== Drosophila melanogaster AsnRS-m Asparagine--tRNA ligase ==

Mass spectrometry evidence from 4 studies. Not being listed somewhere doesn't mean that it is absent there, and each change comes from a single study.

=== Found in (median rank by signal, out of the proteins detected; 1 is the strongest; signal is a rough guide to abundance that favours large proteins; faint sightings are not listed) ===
larva | #830 of 5000 (1 study)
prepupa | #1200 of 6900 (1 study)
head | #2700 of 5800 (2 studies, 2500 to 2900)

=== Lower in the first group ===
salm knockdown vs wild type [indirect flight muscles of adult Drosophila melanogaster]: 1.5× (n=2)

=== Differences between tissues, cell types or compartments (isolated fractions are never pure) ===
jump muscle vs flight muscle [Drosophila melanogaster]: 3.5× lower (n=2)